Title: Gallus gallus LOC107051359 N-acetyl-D-glucosamine kinase

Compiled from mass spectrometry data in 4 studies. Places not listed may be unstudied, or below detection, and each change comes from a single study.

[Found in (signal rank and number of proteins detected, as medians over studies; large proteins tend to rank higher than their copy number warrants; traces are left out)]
brain; #2700 of 6300 (1 study)
liver; #3100 of 5300 (1 study)
bursa of Fabricius (Gallus gallus with Reticuloendotheliosis virus); #3700 of 5600 (1 study)

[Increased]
day 15 vs day 1 of chondrogenic culture [chondrogenic micromass cultures from chicken embryonic limb bud chondroprogenitor cells]: 5.9-fold (n=3)
day 6 vs day 1 of chondrogenic culture [chondrogenic micromass cultures from chicken embryonic limb bud chondroprogenitor cells]: 4.3-fold (n=3)